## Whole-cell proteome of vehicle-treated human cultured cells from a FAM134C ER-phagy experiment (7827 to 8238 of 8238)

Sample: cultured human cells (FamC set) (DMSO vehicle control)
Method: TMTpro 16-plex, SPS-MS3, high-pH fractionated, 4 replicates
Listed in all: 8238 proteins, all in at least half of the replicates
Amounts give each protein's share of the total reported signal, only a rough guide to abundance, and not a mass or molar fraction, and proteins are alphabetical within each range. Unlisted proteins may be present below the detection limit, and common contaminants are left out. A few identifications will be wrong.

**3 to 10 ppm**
symbol,accession,protein name
ABI3,Q9P2A4,ABI gene family member 3
ACOT1,Q86TX2,Acyl-coenzyme A thioesterase 1
ACSL5,Q9ULC5,Long-chain-fatty-acid--CoA ligase 5
ADGRA3,Q8IWK6,Adhesion G protein-coupled receptor A3
AKIRIN2,Q53H80,Akirin-2
ARHGAP44,Q17R89,Rho GTPase-activating protein 44
ARHGEF3,Q9NR81,Rho guanine nucleotide exchange factor 3
ARL5B,Q96KC2,ADP-ribosylation factor-like protein 5B
ASAP2,O43150,"Arf-GAP with SH3 domain, ANK repeat and PH domain-containing protein 2"
ATF6,P18850,Cyclic AMP-dependent transcription factor ATF-6 alpha
ATXN7L3B,Q96GX2,Ataxin-7-like protein 3B
B3GALT6,Q96L58,"Beta-1,3-galactosyltransferase 6"
BHLHE41,Q9C0J9,Class E basic helix-loop-helix protein 41
BICC1,Q9H694,Protein bicaudal C homolog 1
BMAL2,Q8WYA1,Basic helix-loop-helix ARNT-like protein 2
C2orf68,Q2NKX9,UPF0561 protein C2orf68
C8orf88,P0DMB2,Uncharacterized protein C8orf88
CARD8,Q9Y2G2,Caspase recruitment domain-containing protein 8
CDCA4,Q9BXL8,Cell division cycle-associated protein 4
CDKN1A,P38936,Cyclin-dependent kinase inhibitor 1
CDPF1,Q6NVV7,Cysteine-rich DPF motif domain-containing protein 1
CDR2,Q01850,Cerebellar degeneration-related protein 2
CEP164,Q9UPV0,Centrosomal protein of 164 kDa
CERCAM,Q5T4B2,Inactive glycosyltransferase 25 family member 3
CHTF8,P0CG13,Chromosome transmission fidelity protein 8 homolog
CKS1B,P61024,Cyclin-dependent kinases regulatory subunit 1
CLEC2B,Q92478,C-type lectin domain family 2 member B
CLN6,Q9NWW5,Ceroid-lipofuscinosis neuronal protein 6
CLSTN1,O94985,Calsyntenin-1
COX11,Q9Y6N1,"Cytochrome c oxidase assembly protein COX11, mitochondrial"
CSNK1G2,P78368,Casein kinase I isoform gamma-2
CTF1,Q16619,Cardiotrophin-1
CTNND2,Q9UQB3,Catenin delta-2
DDR1,Q08345,Epithelial discoidin domain-containing receptor 1
DEPDC1,Q5TB30,DEP domain-containing protein 1A
DNAJC6,O75061,Auxilin
DNASE2,O00115,Deoxyribonuclease-2-alpha
DPY19L4,Q7Z388,Probable C-mannosyltransferase DPY19L4
DSC2,Q02487,Desmocollin-2
DTWD2,Q8NBA8,tRNA-uridine aminocarboxypropyltransferase 2
DUSP16,Q9BY84,Dual specificity protein phosphatase 16
EDEM1,Q92611,ER degradation-enhancing alpha-mannosidase-like protein 1
EFCAB14,O75071,EF-hand calcium-binding domain-containing protein 14
EMC6,Q9BV81,ER membrane protein complex subunit 6
ENTPD6,O75354,Ectonucleoside triphosphate diphosphohydrolase 6
ETNK2,Q9NVF9,Ethanolamine kinase 2
FANCF,Q9NPI8,Fanconi anemia group F protein
FBRS,Q9HAH7,Probable fibrosin-1
FBXL19,Q6PCT2,F-box/LRR-repeat protein 19
FBXL3,Q9UKT7,F-box/LRR-repeat protein 3
FBXL4,Q9UKA2,F-box/LRR-repeat protein 4
FCRLB,Q6BAA4,Fc receptor-like B
FCSK,Q8N0W3,L-fucose kinase
FDX2,Q6P4F2,"Ferredoxin-2, mitochondrial"
FLT4,P35916,Vascular endothelial growth factor receptor 3
FOXRED2,Q8IWF2,FAD-dependent oxidoreductase domain-containing protein 2
FUT11,Q495W5,GDP-fucose protein O-fucosyltransferase 4
FZD2,Q14332,Frizzled-2
GAS8,O95995,Dynein regulatory complex subunit 4
GDPGP1,Q6ZNW5,GDP-D-glucose phosphorylase 1
GFOD2,Q3B7J2,Glucose-fructose oxidoreductase domain-containing protein 2
GLYCTK,Q8IVS8,Glycerate kinase
GNAZ,P19086,Guanine nucleotide-binding protein G(z) subunit alpha
GXYLT2,A0PJZ3,Glucoside xylosyltransferase 2
HDAC9,Q9UKV0,Histone deacetylase 9
HMGXB3,Q12766,HMG domain-containing protein 3
HSPA2,P54652,Heat shock-related 70 kDa protein 2
ICOSLG,O75144,ICOS ligand
IFNGR1,P15260,Interferon gamma receptor 1
ITGBL1,O95965,Integrin beta-like protein 1
JOSD1,Q15040,Josephin-1
KANK1,Q14678,KN motif and ankyrin repeat domain-containing protein 1
KANK3,Q6NY19,KN motif and ankyrin repeat domain-containing protein 3
KDM4B,O94953,Lysine-specific demethylase 4B
KLF13,Q9Y2Y9,Krueppel-like factor 13
KLHDC10,Q6PID8,Kelch domain-containing protein 10
KLHDC3,Q9BQ90,Kelch domain-containing protein 3
KLHL20,Q9Y2M5,Kelch-like protein 20
LDAF1,Q96B96,Lipid droplet assembly factor 1
LHFPL2,Q6ZUX7,LHFPL tetraspan subfamily member 2 protein
LOC102724159,A0A0B4J2E5,Uncharacterized protein
MANEAL,Q5VSG8,"Glycoprotein endo-alpha-1,2-mannosidase-like protein"
MAPK12,P53778,Mitogen-activated protein kinase 12
MAST3,O60307,Microtubule-associated serine/threonine-protein kinase 3
MBLAC1,A4D2B0,Metallo-beta-lactamase domain-containing protein 1
MEGF8,Q7Z7M0,Multiple epidermal growth factor-like domains protein 8
MEX3B,Q6ZN04,RNA-binding protein MEX3B
MIER2,Q8N344,Mesoderm induction early response protein 2
MYO10,Q9HD67,Unconventional myosin-X
MYO1F,O00160,Unconventional myosin-If
MZT2A,Q6P582,Mitotic-spindle organizing protein 2A
NAIF1,Q69YI7,Nuclear apoptosis-inducing factor 1
NGFR,P08138,Tumor necrosis factor receptor superfamily member 16
NOS1AP,O75052,Carboxyl-terminal PDZ ligand of neuronal nitric oxide synthase protein
NTN1,O95631,Netrin-1
OSBPL7,Q9BZF2,Oxysterol-binding protein-related protein 7
PCDHGC3,Q9UN70,Protocadherin gamma-C3
PCGF1,Q9BSM1,Polycomb group RING finger protein 1
PHF1,O43189,PHD finger protein 1
PJA1,Q8NG27,E3 ubiquitin-protein ligase Praja-1
PLEKHA7,Q6IQ23,Pleckstrin homology domain-containing family A member 7
PLXNA2,O75051,Plexin-A2
PMS2CL,Q68D20,Protein PMS2CL
PNPLA2,Q96AD5,Patatin-like phospholipase domain-containing protein 2
POLR2F,P61218,"DNA-directed RNA polymerases I, II, and III subunit RPABC2"
PPP1R16A,Q96I34,Protein phosphatase 1 regulatory subunit 16A
PRXL2C,Q7RTV5,Peroxiredoxin-like 2C
RAB7B,Q96AH8,Ras-related protein Rab-7b
REXO1L1P,Q8IX06,Putative exonuclease GOR
RNF126,Q9BV68,E3 ubiquitin-protein ligase RNF126
RNLS,Q5VYX0,Renalase
RPS6KC1,Q96S38,Ribosomal protein S6 kinase delta-1
RUBCN,Q92622,Run domain Beclin-1-interacting and cysteine-rich domain-containing protein
RWDD4,Q6NW29,RWD domain-containing protein 4
S100A9,P06702,Protein S100-A9
SEMA4B,Q9NPR2,Semaphorin-4B
SEMA4F,O95754,Semaphorin-4F
SFT2D2,O95562,Vesicle transport protein SFT2B
SH2B1,Q9NRF2,SH2B adapter protein 1
SH2D5,Q6ZV89,SH2 domain-containing protein 5
SH3BP2,P78314,SH3 domain-binding protein 2
SLAIN1,Q8ND83,SLAIN motif-containing protein 1
SLC1A3,P43003,Excitatory amino acid transporter 1
SLC30A3,Q99726,Probable proton-coupled zinc antiporter SLC30A3
SLC35B1,P78383,Solute carrier family 35 member B1
SLC4A11,Q8NBS3,Solute carrier family 4 member 11
SLC4A8,Q2Y0W8,Electroneutral sodium bicarbonate exchanger 1
SLC6A11,P48066,Sodium- and chloride-dependent GABA transporter 3
SNRK,Q9NRH2,SNF-related serine/threonine-protein kinase
SPANXC,Q9NY87,Sperm protein associated with the nucleus on the X chromosome C
SPHK1,Q9NYA1,Sphingosine kinase 1
SPRYD3,Q8NCJ5,SPRY domain-containing protein 3
SSBP4,Q9BWG4,Single-stranded DNA-binding protein 4
SSX2IP,Q9Y2D8,Afadin- and alpha-actinin-binding protein
STARD10,Q9Y365,START domain-containing protein 10
TET2,Q6N021,Methylcytosine dioxygenase TET2
THTPA,Q9BU02,Thiamine-triphosphatase
TMCO4,Q5TGY1,Transmembrane and coiled-coil domain-containing protein 4
TMEM179B,Q7Z7N9,Transmembrane protein 179B
TMEM38A,Q9H6F2,Trimeric intracellular cation channel type A
TMLHE,Q9NVH6,"Trimethyllysine dioxygenase, mitochondrial"
TMUB2,Q71RG4,Transmembrane and ubiquitin-like domain-containing protein 2
TNFAIP8L1,Q8WVP5,Tumor necrosis factor alpha-induced protein 8-like protein 1
TOB2,Q14106,Protein Tob2
TPCN1,Q9ULQ1,Two pore channel protein 1
TRIM38,O00635,E3 ubiquitin-protein ligase TRIM38
TRMT2B,Q96GJ1,tRNA (uracil-5-)-methyltransferase homolog B
TTC28,Q96AY4,Tetratricopeptide repeat protein 28
TTC7A,Q9ULT0,Tetratricopeptide repeat protein 7A
TUBAL3,A6NHL2,Tubulin alpha chain-like 3
UBXN8,O00124,UBX domain-containing protein 8
ULK1,O75385,Serine/threonine-protein kinase ULK1
USP27X,A6NNY8,Ubiquitin carboxyl-terminal hydrolase 27
USP35,Q9P2H5,Ubiquitin carboxyl-terminal hydrolase 35
VAMP2,P63027,Vesicle-associated membrane protein 2
VHL,P40337,von Hippel-Lindau disease tumor suppressor
WDFY2,Q96P53,WD repeat and FYVE domain-containing protein 2
WDR53,Q7Z5U6,WD repeat-containing protein 53
WNK2,Q9Y3S1,Serine/threonine-protein kinase WNK2
WTIP,A6NIX2,Wilms tumor protein 1-interacting protein
ZBTB5,O15062,Zinc finger and BTB domain-containing protein 5
ZDHHC4,Q9NPG8,Palmitoyltransferase ZDHHC4
ZNF236,Q9UL36,Zinc finger protein 236
ZNF276,Q8N554,Zinc finger protein 276
ZNF410,Q86VK4,Zinc finger protein 410
ZNF444,Q8N0Y2,Zinc finger protein 444
ZNF628,Q5EBL2,Zinc finger protein 628
ZNF655,Q8N720,Zinc finger protein 655
ZNF845,Q96IR2,Zinc finger protein 845
ZNG1C,Q5JTY5,Zinc-regulated GTPase metalloprotein activator 1C
ZSWIM9,Q86XI8,Uncharacterized protein ZSWIM9

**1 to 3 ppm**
gene name,protein id,protein
ABLIM2,Q6H8Q1,Actin-binding LIM protein 2
AGAP3,Q96P47,"Arf-GAP with GTPase, ANK repeat and PH domain-containing protein 3"
AKNA,Q7Z591,Microtubule organization protein AKNA
ANKRD16,Q6P6B7,Ankyrin repeat domain-containing protein 16
APBA3,O96018,Amyloid-beta A4 precursor protein-binding family A member 3
APBB1IP,Q7Z5R6,Amyloid beta A4 precursor protein-binding family B member 1-interacting protein
ARHGAP28,Q9P2N2,Rho GTPase-activating protein 28
ARL4C,P56559,ADP-ribosylation factor-like protein 4C
ASPHD1,Q5U4P2,Aspartate beta-hydroxylase domain-containing protein 1
ATP5MK,Q96IX5,"ATP synthase F(0) complex subunit k, mitochondrial"
BNIP3,Q12983,BCL2/adenovirus E1B 19 kDa protein-interacting protein 3
BTBD2,Q9BX70,BTB/POZ domain-containing protein 2
C1orf53,Q5VUE5,Uncharacterized protein C1orf53
CAMK2B,Q13554,Calcium/calmodulin-dependent protein kinase type II subunit beta
CAMKMT,Q7Z624,Calmodulin-lysine N-methyltransferase
CCDC120,Q96HB5,Coiled-coil domain-containing protein 120
CDCA7,Q9BWT1,Cell division cycle-associated protein 7
CDK14,O94921,Cyclin-dependent kinase 14
CDT1,Q9H211,DNA replication factor Cdt1
CECR2,Q9BXF3,Chromatin remodeling regulator CECR2
CELF2,O95319,CUGBP Elav-like family member 2
CFAP97,Q9P2B7,Cilia- and flagella-associated protein 97
CHSY3,Q70JA7,Chondroitin sulfate synthase 3
CLSTN3,Q9BQT9,Calsyntenin-3
COL13A1,Q5TAT6,Collagen alpha-1(XIII) chain
COL6A3,P12111,Collagen alpha-3(VI) chain
CPTP,Q5TA50,Ceramide-1-phosphate transfer protein
CTSV,O60911,Cathepsin L2
CYTH2,Q99418,Cytohesin-2
DACT1,Q9NYF0,Dapper homolog 1
DDX11L8,A8MPP1,Putative ATP-dependent DNA helicase DDX11-like protein 8
DENND2B,P78524,DENN domain-containing protein 2B
DET1,Q7L5Y6,DET1 homolog
DGKH,Q86XP1,Diacylglycerol kinase eta
DIP2C,Q9Y2E4,Disco-interacting protein 2 homolog C
DLC1,Q96QB1,Rho GTPase-activating protein 7
DLG4,P78352,Disks large homolog 4
DNAAF9,Q5TEA3,Dynein axonemal assembly factor 9
DPH7,Q9BTV6,Diphthine methyltransferase
DSE,Q9UL01,Dermatan-sulfate epimerase
DUSP19,Q8WTR2,Dual specificity protein phosphatase 19
DYM,Q7RTS9,Dymeclin
EGR1,P18146,Early growth response protein 1
EIF4E1B,A6NMX2,Eukaryotic translation initiation factor 4E type 1B
ENTR1,Q96C92,Endosome-associated-trafficking regulator 1
EPHB3,P54753,Ephrin type-B receptor 3
ETV5,P41161,ETS translocation variant 5
EXO1,Q9UQ84,Exonuclease 1
FAM120C,Q9NX05,Constitutive coactivator of PPAR-gamma-like protein 2
FAM200C,Q8IZ13,Protein FAM200C
FAM8A1,Q9UBU6,Protein FAM8A1
FANCE,Q9HB96,Fanconi anemia group E protein
FBXL15,Q9H469,F-box/LRR-repeat protein 15
FBXL8,Q96CD0,F-box/LRR-repeat protein 8
FBXO31,Q5XUX0,F-box only protein 31
FBXO33,Q7Z6M2,F-box only protein 33
FBXW8,Q8N3Y1,F-box/WD repeat-containing protein 8
FGD1,P98174,"FYVE, RhoGEF and PH domain-containing protein 1"
FIBCD1,Q8N539,Fibrinogen C domain-containing protein 1
FIZ1,Q96SL8,Flt3-interacting zinc finger protein 1
GALNT10,Q86SR1,Polypeptide N-acetylgalactosaminyltransferase 10
GDPD5,Q8WTR4,Glycerophosphodiester phosphodiesterase domain-containing protein 5
GLCCI1,Q86VQ1,Glucocorticoid-induced transcript 1 protein
GNG4,P50150,Guanine nucleotide-binding protein G(I)/G(S)/G(O) subunit gamma-4
GPD1,P21695,"Glycerol-3-phosphate dehydrogenase [NAD(+)], cytoplasmic"
H3-7,Q5TEC6,Histone H3-7
HDAC5,Q9UQL6,Histone deacetylase 5
HLA-F,P30511,"HLA class I histocompatibility antigen, alpha chain F"
HSP90AA2P,Q14568,Heat shock protein HSP 90-alpha A2
IDI2,Q9BXS1,Isopentenyl-diphosphate delta-isomerase 2
IFITM2,Q01629,Interferon-induced transmembrane protein 2
IGF2BP1,Q9NZI8,Insulin-like growth factor 2 mRNA-binding protein 1
IQGAP2,Q13576,Ras GTPase-activating-like protein IQGAP2
ITFG2,Q969R8,KICSTOR complex protein ITFG2
JAG1,P78504,Protein jagged-1
JMY,Q8N9B5,Junction-mediating and -regulatory protein
KCTD2,Q14681,BTB/POZ domain-containing protein KCTD2
KDM4C,Q9H3R0,Lysine-specific demethylase 4C
KIF4B,Q2VIQ3,Chromosome-associated kinesin KIF4B
KLHL13,Q9P2N7,Kelch-like protein 13
LCK,P06239,Tyrosine-protein kinase Lck
LEF1,Q9UJU2,Lymphoid enhancer-binding factor 1
MAGEA10,P43363,Melanoma-associated antigen 10
MAGED4,Q96JG8,Melanoma-associated antigen D4
MAN2B2,Q9Y2E5,Epididymis-specific alpha-mannosidase
MAP3K11,Q16584,Mitogen-activated protein kinase kinase kinase 11
MBNL3,Q9NUK0,Muscleblind-like protein 3
MDM4,O15151,Protein Mdm4
ME1,P48163,NADP-dependent malic enzyme
MRPL52,Q86TS9,Large ribosomal subunit protein mL52
MYO7B,Q6PIF6,Unconventional myosin-VIIb
N4BP2L2,Q92802,NEDD4-binding protein 2-like 2
NAA80,Q93015,N-alpha-acetyltransferase 80
NAT1,P18440,Arylamine N-acetyltransferase 1
NEDD9,Q14511,Enhancer of filamentation 1
NEK4,P51957,Serine/threonine-protein kinase Nek4
NFATC4,Q14934,"Nuclear factor of activated T-cells, cytoplasmic 4"
NFKBIA,P25963,NF-kappa-B inhibitor alpha
NFKBIL1,Q9UBC1,NF-kappa-B inhibitor-like protein 1
NOMO3,P69849,BOS complex subunit NOMO3
NR1D2,Q14995,Nuclear receptor subfamily 1 group D member 2
NRSN2,Q9GZP1,Neurensin-2
NT5C3B,Q969T7,7-methylguanosine phosphate-specific 5'-nucleotidase
PABPC4L,P0CB38,Polyadenylate-binding protein 4-like
PACS2,Q86VP3,Phosphofurin acidic cluster sorting protein 2
PACSIN1,Q9BY11,Protein kinase C and casein kinase substrate in neurons protein 1
PARP16,Q8N5Y8,Protein mono-ADP-ribosyltransferase PARP16
PARP8,Q8N3A8,Protein mono-ADP-ribosyltransferase PARP8
PBX1,P40424,Pre-B-cell leukemia transcription factor 1
PCDH1,Q08174,Protocadherin-1
PCDHA6,Q9UN73,Protocadherin alpha-6
PCDHB9,Q9Y5E1,Protocadherin beta-9
PDP2,Q9P2J9,"[Pyruvate dehydrogenase [acetyl-transferring]]-phosphatase 2, mitochondrial"
PIGQ,Q9BRB3,Phosphatidylinositol N-acetylglucosaminyltransferase subunit Q
PIK3CB,P42338,"Phosphatidylinositol 4,5-bisphosphate 3-kinase catalytic subunit beta isoform"
PKLR,P30613,Pyruvate kinase PKLR
PLEKHA8,Q96JA3,Pleckstrin homology domain-containing family A member 8
PLEKHJ1,Q9NW61,Pleckstrin homology domain-containing family J member 1
PMEPA1,Q969W9,Protein TMEPAI
POTEKP,Q9BYX7,Putative beta-actin-like protein 3
PPM1E,Q8WY54,Protein phosphatase 1E
PPP1R37,O75864,Protein phosphatase 1 regulatory subunit 37
PPP3CC,P48454,Serine/threonine-protein phosphatase 2B catalytic subunit gamma isoform
PRDM16,Q9HAZ2,Histone-lysine N-methyltransferase PRDM16
PRKAG2,Q9UGJ0,5'-AMP-activated protein kinase subunit gamma-2
PRKY,O43930,Putative serine/threonine-protein kinase PRKY
PRR36,Q9H6K5,Proline-rich protein 36
PUSL1,Q8N0Z8,tRNA pseudouridine synthase-like 1
RAB36,O95755,Ras-related protein Rab-36
RAB38,P57729,Ras-related protein Rab-38
RC3H2,Q9HBD1,Roquin-2
RCAN3,Q9UKA8,Calcipressin-3
RGPD1,P0DJD0,RANBP2-like and GRIP domain-containing protein 1
RIC8B,Q9NVN3,Chaperone Ric-8B
RNF10,Q8N5U6,E3 ubiquitin-protein ligase RNF10
RNF115,Q9Y4L5,E3 ubiquitin-protein ligase RNF115
RNF26,Q9BY78,E3 ubiquitin-protein ligase RNF26
RNF41,Q9H4P4,E3 ubiquitin-protein ligase NRDP1
ROR1,Q01973,Inactive tyrosine-protein kinase transmembrane receptor ROR1
RPL10L,Q96L21,Ribosomal protein uL16-like
RPL26L1,Q9UNX3,Ribosomal protein uL24-like
S100A8,P05109,Protein S100-A8
SDK1,Q7Z5N4,Protein sidekick-1
SIK2,Q9H0K1,Serine/threonine-protein kinase SIK2
SIPA1L2,Q9P2F8,Signal-induced proliferation-associated 1-like protein 2
SLC25A28,Q96A46,Mitoferrin-2
SLC35A5,Q9BS91,UDP-sugar transporter protein SLC35A5
SLC8A2,Q9UPR5,Sodium/calcium exchanger 2
SLC9A7,Q96T83,Sodium/hydrogen exchanger 7
SLFN12,Q8IYM2,Ribonuclease SLFN12
SMAD1,Q15797,Mothers against decapentaplegic homolog 1
SMURF1,Q9HCE7,E3 ubiquitin-protein ligase SMURF1
SNAPC3,Q92966,snRNA-activating protein complex subunit 3
SOS2,Q07890,Son of sevenless homolog 2
SP140,Q13342,Nuclear body protein SP140
SPATA2L,Q8IUW3,Spermatogenesis-associated protein 2-like protein
SPHK2,Q9NRA0,Sphingosine kinase 2
SPIN3,Q5JUX0,Spindlin-3
SYTL1,Q8IYJ3,Synaptotagmin-like protein 1
TAF1L,Q8IZX4,Transcription initiation factor TFIID subunit 1-like
TBC1D20,Q96BZ9,TBC1 domain family member 20
TBC1D9,Q6ZT07,TBC1 domain family member 9
TCEA2,Q15560,Transcription elongation factor A protein 2
TCEAL2,Q9H3H9,Transcription elongation factor A protein-like 2
TEAD2,Q15562,Transcriptional enhancer factor TEF-4
TEN1,Q86WV5,CST complex subunit TEN1
THUMPD2,Q9BTF0,U6 snRNA (guanine-N(2))-methyltransferase THUMPD2
TMEM135,Q86UB9,Transmembrane protein 135
TMEM177,Q53S58,Transmembrane protein 177
TMEM208,Q9BTX3,Transmembrane protein 208
TMEM39B,Q9GZU3,Transmembrane protein 39B
TMEM51,Q9NW97,Transmembrane protein 51
TMUB1,Q9BVT8,Transmembrane and ubiquitin-like domain-containing protein 1
TNFRSF10B,O14763,Tumor necrosis factor receptor superfamily member 10B
TNFSF9,P41273,Tumor necrosis factor ligand superfamily member 9
TNRC6C,Q9HCJ0,Trinucleotide repeat-containing gene 6C protein
TPGS1,Q6ZTW0,Tubulin polyglutamylase complex subunit 1
TRIM36,Q9NQ86,E3 ubiquitin-protein ligase TRIM36
TTC9,Q92623,Tetratricopeptide repeat protein 9A
TXNDC11,Q6PKC3,Thioredoxin domain-containing protein 11
TXNIP,Q9H3M7,Thioredoxin-interacting protein
UBE2E3,Q969T4,Ubiquitin-conjugating enzyme E2 E3
UBE2Q2,Q8WVN8,Ubiquitin-conjugating enzyme E2 Q2
UPRT,Q96BW1,Uracil phosphoribosyltransferase homolog
USP20,Q9Y2K6,Ubiquitin carboxyl-terminal hydrolase 20
VCF1,Q969W3,Protein VCF1
WDR37,Q9Y2I8,WD repeat-containing protein 37
ZBED1,O96006,E3 SUMO-protein ligase ZBED1
ZDHHC23,Q8IYP9,Palmitoyltransferase ZDHHC23
ZDHHC8,Q9ULC8,Palmitoyltransferase ZDHHC8
ZFYVE9,O95405,Zinc finger FYVE domain-containing protein 9
ZGRF1,Q86YA3,5'-3' DNA helicase ZGRF1
ZMIZ2,Q8NF64,Zinc finger MIZ domain-containing protein 2
ZNF189,O75820,Zinc finger protein 189
ZNF197,O14709,Zinc finger protein 197
ZNF202,O95125,Zinc finger protein 202
ZNF280B,Q86YH2,Zinc finger protein 280B
ZNF287,Q9HBT7,Zinc finger protein 287
ZNF319,Q9P2F9,Zinc finger protein 319
ZNF394,Q53GI3,Zinc finger protein 394
ZNF397,Q8NF99,Zinc finger protein 397
ZNF436,Q9C0F3,Zinc finger protein 436
ZNF445,P59923,Zinc finger protein 445
ZNF485,Q8NCK3,Zinc finger protein 485
ZNF552,Q9H707,Zinc finger protein 552
ZNF699,Q32M78,Zinc finger protein 699
ZNF76,P36508,Zinc finger protein 76
ZNF850,A8MQ14,Zinc finger protein 850
ZNF888,P0CJ79,Zinc finger protein 888
ZRSR2,Q15696,U2 small nuclear ribonucleoprotein auxiliary factor 35 kDa subunit-related protein 2
ZSCAN20,P17040,Zinc finger and SCAN domain-containing protein 20
ZSCAN29,Q8IWY8,Zinc finger and SCAN domain-containing protein 29
ZSCAN31,Q96LW9,Zinc finger and SCAN domain-containing protein 31

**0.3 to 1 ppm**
gene,accession,description
AADAT,Q8N5Z0,"Kynurenine/alpha-aminoadipate aminotransferase, mitochondrial"
ALKBH3,Q96Q83,Alpha-ketoglutarate-dependent dioxygenase alkB homolog 3
ATP2A3,Q93084,Sarcoplasmic/endoplasmic reticulum calcium ATPase 3
CHDH,Q8NE62,"Choline dehydrogenase, mitochondrial"
CTDNEP1,O95476,CTD nuclear envelope phosphatase 1
HOXD9,P28356,Homeobox protein Hox-D9
HSP90AA4P,Q58FG1,Putative heat shock protein HSP 90-alpha A4
IRF9,Q00978,Interferon regulatory factor 9
KIF26A,Q9ULI4,Kinesin-like protein KIF26A
LIMS2,Q7Z4I7,LIM and senescent cell antigen-like-containing domain protein 2
MBD4,O95243,Methyl-CpG-binding domain protein 4
MFHAS1,Q9Y4C4,Malignant fibrous histiocytoma-amplified sequence 1
PANK1,Q8TE04,Pantothenate kinase 1
PPP1R26,Q5T8A7,Protein phosphatase 1 regulatory subunit 26
PWWP2B,Q6NUJ5,PWWP domain-containing protein 2B
RBL2,Q08999,Retinoblastoma-like protein 2
REPS2,Q8NFH8,RalBP1-associated Eps domain-containing protein 2
RESF1,Q9HCM1,Retroelement silencing factor 1
RHEBL1,Q8TAI7,GTPase RhebL1
RRAGB,Q5VZM2,Ras-related GTP-binding protein B
SLC17A5,Q9NRA2,Sialin
SOX17,Q9H6I2,Transcription factor SOX-17
SSTR2,P30874,Somatostatin receptor type 2
STRADA,Q7RTN6,STE20-related kinase adapter protein alpha
TSPAN3,O60637,Tetraspanin-3
ZNF408,Q9H9D4,Zinc finger protein 408
ZNF808,Q8N4W9,Zinc finger protein 808

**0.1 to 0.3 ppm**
gene,protein id,name
ZFTA,C9JLR9,Zinc finger translocation-associated protein